Title: ACYP2 (Acylphosphatase), Macaca fascicularis

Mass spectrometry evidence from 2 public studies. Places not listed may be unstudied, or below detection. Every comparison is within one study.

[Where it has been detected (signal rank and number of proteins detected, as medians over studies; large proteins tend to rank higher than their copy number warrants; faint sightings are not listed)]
  spinal cord [rank 320 of 5200 (1 study)]
  cerebral cortex [rank 780 of 5300 (1 study)]

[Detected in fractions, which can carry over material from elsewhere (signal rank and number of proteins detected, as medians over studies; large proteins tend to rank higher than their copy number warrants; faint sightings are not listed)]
  cerebral cortex, synaptosomes [rank 840 of 7900 (1 study)]